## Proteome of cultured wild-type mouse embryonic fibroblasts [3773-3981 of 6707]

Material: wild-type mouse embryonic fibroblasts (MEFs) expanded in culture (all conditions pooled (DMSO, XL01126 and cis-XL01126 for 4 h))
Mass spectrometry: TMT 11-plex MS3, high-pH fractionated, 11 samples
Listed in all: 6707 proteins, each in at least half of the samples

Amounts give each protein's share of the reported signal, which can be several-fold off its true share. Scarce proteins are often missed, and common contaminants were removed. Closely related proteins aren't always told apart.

Rank,Gene,Accession,Protein name,Share (ppm)
3773,Pola1,P33609,DNA polymerase alpha catalytic subunit,25
3774,Clptm1l,Q8BXA5,Lipid scramblase CLPTM1L,25
3775,IntS13,Q8QZV7,Integrator complex subunit 13,25
3776,Ivns1abp,Q920Q8,Influenza virus NS1A-binding protein homolog,25
3777,Rcl1,Q9JJT0,RNA 3'-terminal phosphate cyclase-like protein,25
3778,Hmgn5,Q9JL35,High mobility group nucleosome-binding domain-containing protein 5,25
3779,Fbxl20,Q9CZV8,F-box/LRR-repeat protein 20,25
3780,Slc5a3,Q9JKZ2,Sodium/myo-inositol cotransporter,25
3781,Isy1,Q69ZQ2,Pre-mRNA-splicing factor ISY1 homolog,25
3782,Dars2,Q8BIP0,"Aspartate--tRNA ligase, mitochondrial",25
3783,Grn,P28798,Progranulin,25
3784,Emc10,Q3TAS6,ER membrane protein complex subunit 10,25
3785,Add3,Q9QYB5,Gamma-adducin,25
3786,Mycbp,Q9EQS3,c-Myc-binding protein,25
3787,Mfn1,Q811U4,Mitofusin-1,25
3788,Wdr77,Q99J09,Methylosome protein WDR77,25
3789,Mrpl41,Q9CQN7,Large ribosomal subunit protein mL41,25
3790,Prim2,P33610,DNA primase large subunit,25
3791,Qtrt1,Q9JMA2,Queuine tRNA-ribosyltransferase catalytic subunit 1,25
3792,Ppp3cb,P48453,Serine/threonine-protein phosphatase 2B catalytic subunit beta isoform,25
3793,Rpp25l,Q99JH1,Ribonuclease P protein subunit p25-like protein,25
3794,Mrps33,Q9D2R8,Small ribosomal subunit protein mS33,25
3795,Fis1,Q9CQ92,Mitochondrial fission 1 protein,25
3796,Hid1,Q8R1F6,Protein HID1,25
3797,Rpp40,Q8R1F9,Ribonuclease P protein subunit p40,25
3798,Col24a1,Q30D77,Collagen alpha-1(XXIV) chain,25
3799,Rtf1,A2AQ19,RNA polymerase-associated protein RTF1 homolog,25
3800,Afap1l2,Q5DTU0,Actin filament-associated protein 1-like 2,25
3801,Cit,P49025,Citron Rho-interacting kinase,25
3802,Prpf38b,Q80SY5,Pre-mRNA-splicing factor 38B,25
3803,L2hgdh,Q91YP0,"L-2-hydroxyglutarate dehydrogenase, mitochondrial",25
3804,Wdr48,Q8BH57,WD repeat-containing protein 48,25
3805,Riox2,Q8CD15,Ribosomal oxygenase 2,25
3806,Eml3,Q8VC03,Echinoderm microtubule-associated protein-like 3,25
3807,Pak3,Q61036,Serine/threonine-protein kinase PAK 3,25
3808,Nipsnap1,O55125,Protein NipSnap homolog 1,25
3809,Phf2,Q9WTU0,Lysine-specific demethylase PHF2,25
3810,Lsm6,P62313,U6 snRNA-associated Sm-like protein LSm6,25
3811,Kctd12,Q6WVG3,BTB/POZ domain-containing protein KCTD12,25
3812,Cnp,P16330,"2',3'-cyclic-nucleotide 3'-phosphodiesterase",25
3813,Pgghg,Q8BP56,Protein-glucosylgalactosylhydroxylysine glucosidase,25
3814,Antxr2,Q6DFX2,Anthrax toxin receptor 2,25
3815,Magi1,Q6RHR9,"Membrane-associated guanylate kinase, WW and PDZ domain-containing protein 1",25
3816,Npr2,Q6VVW5,Atrial natriuretic peptide receptor 2,25
3817,Nfic,P70255,Nuclear factor 1 C-type,25
3818,Ccdc12,Q8R344,Coiled-coil domain-containing protein 12,25
3819,Zc3h14,Q8BJ05,Zinc finger CCCH domain-containing protein 14,25
3820,Abcc3,B2RX12,ATP-binding cassette sub-family C member 3,25
3821,Tmem176b,Q9R1Q6,Transmembrane protein 176B,25
3822,Smcr8,Q3UMB5,Guanine nucleotide exchange protein SMCR8,25
3823,Gpkow,Q56A08,G-patch domain and KOW motifs-containing protein,25
3824,Plekhh2,Q8C115,Pleckstrin homology domain-containing family H member 2,25
3825,Cdkn2aip,Q8BI72,CDKN2A-interacting protein,25
3826,Tor1a,Q9ER39,Torsin-1A,25
3827,Toe1,Q9D2E2,Target of EGR1 protein 1,25
3828,Araf,P04627,Serine/threonine-protein kinase A-Raf,25
3829,Pcdh19,Q80TF3,Protocadherin-19,25
3830,Pcbp4,P57724,Poly(rC)-binding protein 4,25
3831,Kifc3,O35231,Kinesin-like protein KIFC3,25
3832,B3galt6,Q91Z92,"Beta-1,3-galactosyltransferase 6",25
3833,Pank4,Q80YV4,4'-phosphopantetheine phosphatase,25
3834,Echdc2,Q3TLP5,"Enoyl-CoA hydratase domain-containing protein 2, mitochondrial",25
3835,Plekhg3,Q4VAC9,Pleckstrin homology domain-containing family G member 3,25
3836,Spty2d1,Q68FG3,Protein SPT2 homolog,24
3837,Mthfs,Q9D110,5-formyltetrahydrofolate cyclo-ligase,24
3838,Rasa2,P58069,Ras GTPase-activating protein 2,24
3839,Naa16,Q9DBB4,"N-alpha-acetyltransferase 16, NatA auxiliary subunit",24
3840,Unc5b,Q8K1S3,Netrin receptor UNC5B,24
3841,Vma22,Q8VE99,Vacuolar ATPase assembly protein VMA22,24
3842,Klhl9,Q6ZPT1,Kelch-like protein 9,24
3843,Aven,Q9D9K3,Cell death regulator Aven,24
3844,Rbm5,Q91YE7,RNA-binding protein 5,24
3845,Morf4l1,P60762,Mortality factor 4-like protein 1,24
3846,Rab43,Q8CG50,Ras-related protein Rab-43,24
3847,Ascc2,Q91WR3,Activating signal cointegrator 1 complex subunit 2,24
3848,Pacs2,Q3V3Q7,Phosphofurin acidic cluster sorting protein 2,24
3849,Plaur,P35456,Urokinase plasminogen activator surface receptor,24
3850,Myd88,P22366,Myeloid differentiation primary response protein MyD88,24
3851,Tbc1d10b,Q8BHL3,TBC1 domain family member 10B,24
3852,Loxl1,P97873,Lysyl oxidase homolog 1,24
3853,Inpp5a,Q7TNC9,Inositol polyphosphate-5-phosphatase A,24
3854,Pqbp1,Q91VJ5,Polyglutamine-binding protein 1,24
3855,Dlc1,Q9R0Z9,Rho GTPase-activating protein 7,24
3856,Wdr33,Q8K4P0,pre-mRNA 3' end processing protein WDR33,24
3857,Mettl3,Q8C3P7,N(6)-adenosine-methyltransferase catalytic subunit METTL3,24
3858,Mrpl23,O35972,Large ribosomal subunit protein uL23m,24
3859,Polr2h,Q923G2,"DNA-directed RNA polymerases I, II, and III subunit RPABC3",24
3860,Arl6,O88848,ADP-ribosylation factor-like protein 6,24
3861,Cyth3,O08967,Cytohesin-3,24
3862,Snrpc,Q62241,U1 small nuclear ribonucleoprotein C,24
3863,Kiaa1671,Q8BRV5,Uncharacterized protein KIAA1671,24
3864,Snapin,Q9Z266,SNARE-associated protein Snapin,24
3865,Cercam,A3KGW5,Inactive glycosyltransferase 25 family member 3,24
3866,Rbm4b/Rbm4,Q8VE92,RNA-binding protein 4B,24
3867,Inhca,Q9DBD0,Inhibitor of carbonic anhydrase,24
3868,Uhrf1,Q8VDF2,E3 ubiquitin-protein ligase UHRF1,24
3869,Speg,Q62407,Striated muscle-specific serine/threonine-protein kinase,24
3870,Ppp1r37,Q8BKR5,Protein phosphatase 1 regulatory subunit 37,24
3871,Adam10,O35598,Disintegrin and metalloproteinase domain-containing protein 10,24
3872,Foxk2,Q3UCQ1,Forkhead box protein K2,24
3873,Q9CWU4,Q9CWU4,UPF0690 protein C1orf52 homolog,24
3874,Bola1,Q9D8S9,BolA-like protein 1,24
3875,Chst14,Q80V53,Carbohydrate sulfotransferase 14,24
3876,Nat2,P50295,Arylamine N-acetyltransferase 2,24
3877,Diablo,Q9JIQ3,Diablo IAP-binding mitochondrial protein,24
3878,Naa30,Q8CES0,N-alpha-acetyltransferase 30,24
3879,Wdhd1,P59328,WD repeat and HMG-box DNA-binding protein 1,24
3880,Ghdc,Q99J23,GH3 domain-containing protein,24
3881,Dock6,Q8VDR9,Dedicator of cytokinesis protein 6,24
3882,Snx13,Q6PHS6,Sorting nexin-13,24
3883,Dnajb2,Q9QYI5,DnaJ homolog subfamily B member 2,24
3884,Uevld,Q3U1V6,Ubiquitin-conjugating enzyme E2 variant 3,24
3885,Rfx1,P48377,MHC class II regulatory factor RFX1,24
3886,Prc1,Q99K43,Protein regulator of cytokinesis 1,24
3887,Nbn,Q9R207,Nibrin,24
3888,Tfe3,Q64092,Transcription factor E3,24
3889,Ift27,Q9D0P8,Intraflagellar transport protein 27 homolog,23
3890,Rad21,Q61550,Double-strand-break repair protein rad21 homolog,23
3891,Cab39l,Q9DB16,Calcium-binding protein 39-like,23
3892,Ints7,Q7TQK1,Integrator complex subunit 7,23
3893,Cryl1,Q99KP3,Lambda-crystallin homolog,23
3894,Ccnk,O88874,Cyclin-K,23
3895,Map4k3,Q99JP0,Mitogen-activated protein kinase kinase kinase kinase 3,23
3896,Dennd5a,Q6PAL8,DENN domain-containing protein 5A,23
3897,Pik3ca,P42337,"Phosphatidylinositol 4,5-bisphosphate 3-kinase catalytic subunit alpha isoform",23
3898,Racgap1,Q9WVM1,Rac GTPase-activating protein 1,23
3899,Ndufa11,Q9D8B4,NADH dehydrogenase [ubiquinone] 1 alpha subcomplex subunit 11,23
3900,Grwd1,Q810D6,Glutamate-rich WD repeat-containing protein 1,23
3901,Tmem165,P52875,Putative divalent cation/proton antiporter TMEM165,23
3902,Mettl16,Q9CQG2,RNA N(6)-adenosine-methyltransferase METTL16,23
3903,Jmy,Q9QXM1,Junction-mediating and -regulatory protein,23
3904,Nle1,Q8VEJ4,Notchless protein homolog 1,23
3905,Pcdhga4,Q91XY4,Protocadherin gamma-A4,23
3906,Tbc1d23,Q8K0F1,TBC1 domain family member 23,23
3907,Gpx4,O70325,Phospholipid hydroperoxide glutathione peroxidase GPX4,23
3908,Tsc1,Q9EP53,Hamartin,23
3909,Il6st,Q00560,Interleukin-6 receptor subunit beta,23
3910,Ehmt1,Q5DW34,Histone-lysine N-methyltransferase EHMT1,23
3911,Cyld,Q80TQ2,Ubiquitin carboxyl-terminal hydrolase CYLD,23
3912,Tars3,Q8BLY2,"Threonine--tRNA ligase 2, cytoplasmic",23
3913,Mrpl45,Q9D0Q7,Large ribosomal subunit protein mL45,23
3914,Lpcat3,Q91V01,Lysophospholipid acyltransferase 5,23
3915,Comtd1,Q8BIG7,Catechol O-methyltransferase domain-containing protein 1,23
3916,Utp11,Q9CZJ1,Probable U3 small nucleolar RNA-associated protein 11,23
3917,Ttc9c,Q810A3,Tetratricopeptide repeat protein 9C,23
3918,Helb,Q6NVF4,DNA helicase B,23
3919,Mrpl57,Q9CQF8,Large ribosomal subunit protein mL63,23
3920,Kdm2a,P59997,Lysine-specific demethylase 2A,23
3921,Tgoln1/Tgoln2,Q62313,Trans-Golgi network integral membrane protein 1,23
3922,Nedd1,P33215,Protein NEDD1,23
3923,Cmas,Q99KK2,N-acylneuraminate cytidylyltransferase,23
3924,Atp13a3,Q5XF89,Polyamine-transporting ATPase 13A3,23
3925,Osbpl11,Q8CI95,Oxysterol-binding protein-related protein 11,23
3926,Cdr2l,A2A6T1,Cerebellar degeneration-related protein 2-like,23
3927,Zfyve26,Q5DU37,Zinc finger FYVE domain-containing protein 26,23
3928,Sgcb,P82349,Beta-sarcoglycan,23
3929,Slc25a51,Q5HZI9,Mitochondrial nicotinamide adenine dinucleotide transporter SLC25A51,23
3930,Tpbg,Q9Z0L0,Trophoblast glycoprotein,23
3931,Gtf3c4,Q8BMQ2,General transcription factor 3C polypeptide 4,23
3932,Nudt16l1,Q8VHN8,Tudor-interacting repair regulator protein,23
3933,Ubp1,Q811S7,Upstream-binding protein 1,23
3934,Evi5,P97366,Ecotropic viral integration site 5 protein,23
3935,Med1,Q925J9,Mediator of RNA polymerase II transcription subunit 1,23
3936,Srsf7,Q8BL97,Serine/arginine-rich splicing factor 7,23
3937,Adam17,Q9Z0F8,Disintegrin and metalloproteinase domain-containing protein 17,23
3938,Mrrf,Q9D6S7,"Ribosome-recycling factor, mitochondrial",23
3939,Pgpep1,Q9ESW8,Pyroglutamyl-peptidase 1,23
3940,Rbm19,Q8R3C6,Probable RNA-binding protein 19,23
3941,Edrf1,Q6GQV7,Erythroid differentiation-related factor 1,23
3942,Paxbp1,P58501,PAX3- and PAX7-binding protein 1,23
3943,Fbxo30,Q8BJL1,F-box only protein 30,23
3944,Pld1,Q9Z280,Phospholipase D1,23
3945,Tubgcp4,Q9D4F8,Gamma-tubulin complex component 4,23
3946,Lars2,Q8VDC0,"Probable leucine--tRNA ligase, mitochondrial",23
3947,Spcs3,Q6ZWQ7,Signal peptidase complex subunit 3,23
3948,Spcs1,Q9D958,Signal peptidase complex subunit 1,23
3949,Utp25,Q8BTT6,U3 small nucleolar RNA-associated protein 25 homolog,22
3950,Rpp38,Q80UU2,Ribonuclease P protein subunit p38,22
3951,Pcid2,Q8BFV2,PCI domain-containing protein 2,22
3952,Abhd11,Q8K4F5,sn-1-specific diacylglycerol lipase ABHD11,22
3953,Trmu,Q9DAT5,Mitochondrial tRNA-specific 2-thiouridylase 1,22
3954,Tbc1d2,B1AVH7,TBC1 domain family member 2A,22
3955,Emc4,Q9CZX9,ER membrane protein complex subunit 4,22
3956,Rnaset2b/Rnaset2a,C0HKG6,Ribonuclease T2-B,22
3957,Arih2,Q9Z1K6,E3 ubiquitin-protein ligase ARIH2,22
3958,Dop1a,Q8BL99,Protein DOP1A,22
3959,Nfib,P97863,Nuclear factor 1 B-type,22
3960,Alad,P10518,Delta-aminolevulinic acid dehydratase,22
3961,Lrrk1,Q3UHC2,Leucine-rich repeat serine/threonine-protein kinase 1,22
3962,Camlg,P49070,Guided entry of tail-anchored proteins factor CAMLG,22
3963,Ppcs,Q8VDG5,Phosphopantothenate--cysteine ligase,22
3964,Styk1,Q6J9G1,Tyrosine-protein kinase STYK1,22
3965,Mphosph6,Q9D1Q1,M-phase phosphoprotein 6,22
3966,Pcmtd1,P59913,Protein-L-isoaspartate O-methyltransferase domain-containing protein 1,22
3967,Ppfia3,P60469,Liprin-alpha-3,22
3968,Rnps1,Q99M28,RNA-binding protein with serine-rich domain 1,22
3969,Hspbap1,Q8BK58,HSPB1-associated protein 1,22
3970,Khdrbs3,Q9R226,"KH domain-containing, RNA-binding, signal transduction-associated protein 3",22
3971,Nop9,Q8BMC4,Nucleolar protein 9,22
3972,Ccdc86,Q9JJ89,Coiled-coil domain-containing protein 86,22
3973,Irf2bp1,Q8R3Y8,Interferon regulatory factor 2-binding protein 1,22
3974,Cox7c,P17665,"Cytochrome c oxidase subunit 7C, mitochondrial",22
3975,Ubr3,Q5U430,E3 ubiquitin-protein ligase UBR3,22
3976,Rab3a,P63011,Ras-related protein Rab-3A,22
3977,Mta3,Q924K8,Metastasis-associated protein MTA3,22
3978,Camkk2,Q8C078,Calcium/calmodulin-dependent protein kinase kinase 2,22
3979,Avl9,Q80U56,Late secretory pathway protein AVL9 homolog,22
3980,Emb,P21995,Embigin,22
3981,Mtnd4,P03911,NADH-ubiquinone oxidoreductase chain 4,22